# Polar organic acids and sugars in baseline stool of peanut-allergic young children later not desensitized (HILIC)

Young children with peanut allergy, aged one to four, were randomized to daily peanut-flour oral immunotherapy or an oat-flour placebo, then avoided peanut for six months, with food challenges deciding whether each was desensitized and whether remission followed. These stool samples were collected before dosing from children who failed both challenges, and were analysed by hydrophilic interaction chromatography to capture small polar compounds.

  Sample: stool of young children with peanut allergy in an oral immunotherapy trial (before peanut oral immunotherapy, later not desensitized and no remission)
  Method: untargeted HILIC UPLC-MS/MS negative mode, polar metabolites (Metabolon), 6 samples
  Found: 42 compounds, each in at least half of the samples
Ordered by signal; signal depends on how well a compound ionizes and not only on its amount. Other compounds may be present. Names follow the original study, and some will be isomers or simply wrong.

1. Succinic acid
2. Glucose
3. Methylsuccinic acid
4. Malonic acid
5. Erythronic acid (tentative)
6. Glutaric acid
7. Orotic acid
8. Tricarballylic acid
9. 2-Hydroxyisovaleric acid
10. Glyceric acid
11. Ribose
12. Cholesterol sulfate
13. N-Acetylaspartic acid
14. 2-Hydroxy-4-(methylthio)butanoic acid
15. Lactic acid
16. 2-Oxoglutaric acid
17. N-Acetylthreonine
18. Threonic acid
19. 2-Hydroxybutyric acid or 2-Hydroxyisobutyric acid
20. Arabonic acid or Xylonic acid
21. N-Acetylalanine
22. Fructose
23. 3-Methyl-2-oxobutanoic acid
24. Lyxonic acid
25. Ethylmalonic acid
26. N2-Acetyllysine
27. N-Acetylserine
28. Mannose
29. 6-Oxopiperidine-2-carboxylic acid
30. 2-Isopropylmalic acid
31. 3-Methylglutaconic acid
32. Gentisic acid
33. Mannitol or Sorbitol
34. Suberic acid
35. N-delta-Acetylornithine
36. 2,3-Dihydroxybutyric acid
37. N6-Acetyllysine
38. 2,4-Dihydroxybutyric acid
39. 3,4-Dihydroxybutyric acid
40. Glycerophosphoglycerol
41. Citraconic acid or Glutaconic acid
42. 3-Hydroxysebacic acid

Succinic acid, an end product and intermediate of bacterial carbohydrate fermentation, ranks highest, followed by glucose. Many of the other acids, such as methylsuccinic, glutaric and 2-hydroxyisovaleric acid, are products of microbial amino acid and carbohydrate metabolism.